folate receptor 1 isoform X3 (FOLR3) in Sus scrofa [XP_005653704.1]

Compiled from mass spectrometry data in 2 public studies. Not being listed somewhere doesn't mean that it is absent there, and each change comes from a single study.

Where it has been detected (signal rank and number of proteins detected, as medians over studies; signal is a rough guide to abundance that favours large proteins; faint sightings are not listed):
- airway leukocytes — no. 630 of 2400 (1 study)
- lung upper lobe — no. 1400 of 2900 (1 study)
- lung lower lobe — no. 1600 of 3200 (1 study)